== CTHT_0002370 Vacuolar protein sorting-associated protein 29 in Chaetomium thermophilum ==

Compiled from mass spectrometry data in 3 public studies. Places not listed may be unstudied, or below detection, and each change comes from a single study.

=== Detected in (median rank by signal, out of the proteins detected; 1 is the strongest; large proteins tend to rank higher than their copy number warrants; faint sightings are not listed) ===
  cultured cells | rank 2300 of 5000 (1 study)
  mycelium | rank 2300 of 3700 (1 study)

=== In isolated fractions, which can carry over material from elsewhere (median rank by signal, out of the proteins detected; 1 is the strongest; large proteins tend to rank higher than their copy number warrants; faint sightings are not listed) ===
  cultured cells, high-molecular-weight SEC fractions | rank 610 of 3000 (1 study)